Title: ytsP Protein YtsP, Bacillus subtilis [O34553]

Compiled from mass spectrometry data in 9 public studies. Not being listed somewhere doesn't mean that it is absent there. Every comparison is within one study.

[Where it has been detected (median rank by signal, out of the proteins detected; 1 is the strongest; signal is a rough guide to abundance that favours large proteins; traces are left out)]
* pellicle biofilm [rank 420 of 2500 (1 study)]
* spores and germinating cells [rank 340 of 1500 (1 study)]
* cultured cells [rank 400 of 1700 (5 studies, 210 to 1400)]
* spores [rank 600 of 1300 (1 study)]

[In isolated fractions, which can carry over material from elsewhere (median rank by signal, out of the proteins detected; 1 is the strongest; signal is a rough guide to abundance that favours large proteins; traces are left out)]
* cultured cells, cytosol [rank 310 of 1100 (1 study)]
* cultured cells, soluble fraction [rank 450 of 1700 (1 study)]

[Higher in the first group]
* ymcA deletion vs wild type, late exponential phase, in Bacillus subtilis 168 cells grown in LB: 1.5× (n=4)
* ymcA deletion vs (p)ppGpp0 parent, late exponential phase, in Bacillus subtilis 168 cells grown in LB: 3× (n=4)